Non-ionic metabolites and lipids in small intestinal (ileal) contents of wild-type C57BL/6 mice

Contents of the ileal half of the small intestine were collected from 8-week-old male C57BL/6 mice. The mice were delivered by caesarean section and raised by foster mothers carrying a defined, strain-selected gut microbiota. Hydrophobic metabolites were extracted in methanol and measured by liquid chromatography time-of-flight mass spectrometry. These wild-type mice are the reference for animals lacking D-amino acid oxidase, which degrades bacterial D-amino acids in the gut.

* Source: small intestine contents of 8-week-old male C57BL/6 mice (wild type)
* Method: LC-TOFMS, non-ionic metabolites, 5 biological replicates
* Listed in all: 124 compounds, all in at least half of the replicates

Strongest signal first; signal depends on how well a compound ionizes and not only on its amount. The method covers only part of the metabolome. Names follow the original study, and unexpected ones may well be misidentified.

SM 34:1;O2; LPC 18:1; LPC 18:0; Phytosphingosine; LPC 16:0; Cholic acid; Taurocholic acid; Ricinoleic acid; Taurochenodeoxycholic acid; Cholesterol sulfate; Cholesterol.
alpha-Tocopherol acetate; Deoxycholic acid; Tauroursodeoxycholic acid; Sitosterol; Taurodeoxycholic acid; Sphingosine; Linoleic acid; LPE 16:0; CAR 18:2; alpha-Tocopherol; Sphinganine.
Campesterol; Cycloartenol; NAE 18:2; CAR 18:1; CAR 16:0; CAR 13:1; LacCer 18:1;O2/24:1; CAR 16:1; LPC O-16:0; Chenodeoxycholic acid; Oleic acid.
Glycocholic acid; PC O-17:0/2:0; LPC 24:0; Arachidonic acid; LPS 18:0; FA 22:6; Oleoyl ethanolamide; Hyodeoxycholic acid; CAR 14:0; LPG 16:0; MG 20:4.
SM 36:1;O2; Palmitoylethanolamide; CAR 12:0; Palmitic acid; LPC 14:0; CAR 14:1; Cycloartenol or Lanosterol; gamma-Tocopherol; Stigmasterol; CAR 16:2; Ursodeoxycholic acid.
Estrone: found in 4 of 5; CAR 18:0; CAR 15:0; Stearic acid: found in 3 of 5; Sphingosine 20:1;O2; Glycitein; LPG 18:1; Stearoyl ethanolamide; PE 16:0_16:0; EPA; LPE 18:1.
Genistein; PG 16:0/16:0; FA 20:1; CAR 20:1; NAE 22:6: found in 4 of 5; 5-Methoxyindoleacetic acid; Daidzein; Riboflavin; N-Acetylsphingosine; Icosasphinganine: found in 4 of 5; PC 18:0/18:0.
NAE 18:3; 5alpha-Cholestan-3-one; Cortexolone or Corticosterone or 21-Deoxycortisol; 20alpha-Hydroxyprogesterone; Taurolithocholic acid: found in 4 of 5; Lanosterol; PE 16:0/16:0: found in 3 of 5; FA 18:3; Erucic acid; Dihomo-gamma-linolenic acid; FA 22:5.
CAR 14:2; N-arachidonoyl ethanolamine 20:5; LPE 14:0: found in 4 of 5; Nervonic acid; Naringenin: found in 4 of 5; CAR 12:1: found in 3 of 5; FA 24:0; Palmitoleic acid; Astaxanthin; 7-Dehydrocholesterol or Desmosterol: found in 3 of 5; TG 12:0_12:0_12:0: found in 3 of 5.
18-Hydroxycorticosterone: found in 4 of 5; 7-Dehydrocholesterol: found in 3 of 5; Behenic acid; FA 26:0; FA 15:0; 19-Hydroxytestosterone: found in 3 of 5; FA 20:2; Heptadecanoic acid; CAR 22:0: found in 3 of 5; CAR 20:0: found in 3 of 5; Glycochenodeoxycholic acid.
Vitexin: found in 4 of 5; Glycoursodeoxycholic acid: found in 4 of 5; Arachidic acid; Chrysoeriol: found in 3 of 5; FA 22:4; Tricosanoic acid; Luteolin 7-glucoside: found in 3 of 5; Lithocholic acid: found in 3 of 5; Myristic acid; FA 14:3; FA 24:5.
FA 25:0; Glycodeoxycholic acid: found in 3 of 5; Kaempferol: found in 4 of 5.

Lysophosphatidylcholines, sphingomyelin and bile acids rank near the top, and taurine-conjugated forms such as taurocholic and taurochenodeoxycholic acid are prominent, as expected for mouse bile. Plant sterols (sitosterol, campesterol) and soy isoflavones (glycitein, genistein, daidzein) most likely come from the chow. Several acylcarnitines are also detected, which may partly come from shed epithelial cells.